Translocation protein SEC62 (SEC62), Sus scrofa

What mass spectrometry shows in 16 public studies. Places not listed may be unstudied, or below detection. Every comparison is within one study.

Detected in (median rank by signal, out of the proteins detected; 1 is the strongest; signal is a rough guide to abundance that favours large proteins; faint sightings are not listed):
* pancreas  #1100 of 6500 (2 studies, 1000 to 1200)
* liver  #1100 of 5600 (1 study)
* granulosa cells  #1000 of 3700 (2 studies, 680 to 1300)
* anterior pituitary cells  #1400 of 6400 (1 study)
* endometrium  #1400 of 5100 (1 study)
* pancreatic ductal organoids  #2100 of 8300 (1 study)
* distal colon  #1400 of 3200 (1 study)
* proximal colon  #1700 of 3500 (1 study)
* cecum  #1800 of 3500 (1 study)
* IPEC-J2 cells  #1400 of 2000 (1 study)
* duodenum  #1900 of 3500 (1 study)
* lung  #2500 of 6100 (1 study)
* left atrium  #2500 of 5200 (1 study)
* stomach pylorus  #2000 of 3000 (1 study)
* right ventricle  #2600 of 5000 (1 study)
* longissimus dorsi muscle  #2600 of 5100 (1 study)
* right atrium  #2700 of 5200 (1 study)
* kidney  #2200 of 3300 (1 study)
* ileum  #2200 of 3300 (1 study)
* lung  #2600 of 4600 (1 study)
* left ventricle  #2800 of 5000 (1 study)
* caudate nucleus  #3100 of 5100 (1 study)